## ZMO0456 (Ferredoxin) in Zymomonas mobilis

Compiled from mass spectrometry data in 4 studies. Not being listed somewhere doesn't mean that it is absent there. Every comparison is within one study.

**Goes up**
* Zymomonas mobilis ZM4 cultures grown anaerobically; 0.8 M ethanol vs untreated minimal medium: 2.3x (n=3)

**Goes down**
* cell pellets of Zymomonas mobilis ZM4 expressing Caulobacter crescentus glycosyl hydrolase GH3; sucrose-adapted growth vs glucose growth: 1.7x (n=3)
* Zymomonas mobilis ZM4 cells grown in rich medium with glucose; aerobic vs anaerobic growth, rich medium, stationary phase: 2.1x (n=3)
* anaerobic minimal-medium cultures of Zymomonas mobilis ZM4 grown on glucose; 6 h vs first sample during ammonium-limited shift to N2 fixation: 1.5x (n=3)
* Zymomonas mobilis ZM4 cultures grown anaerobically; 100% hydrolysate vs minimal medium: 1.9x (n=3)